TRX1 – Triplex capsid protein 1, Human cytomegalovirus

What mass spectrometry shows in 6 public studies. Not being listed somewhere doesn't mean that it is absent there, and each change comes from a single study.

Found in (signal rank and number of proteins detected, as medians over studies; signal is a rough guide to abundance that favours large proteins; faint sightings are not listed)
HFFF2 cells (Homo sapiens with Human betaherpesvirus 5)	#880 of 6800 (1 study)
fibroblasts (Homo sapiens with human cytomegalovirus)	#1700 of 6600 (1 study)
HFFF-TERT fibroblasts (Homo sapiens with Human betaherpesvirus 5)	#2700 of 7000 (2 studies, 1400 to 3900)

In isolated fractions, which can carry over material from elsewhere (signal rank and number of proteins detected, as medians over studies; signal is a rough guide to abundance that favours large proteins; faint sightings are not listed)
virions (Human betaherpesvirus 5 with Homo sapiens)	#22 of 2300 (2 studies, 18 to 26)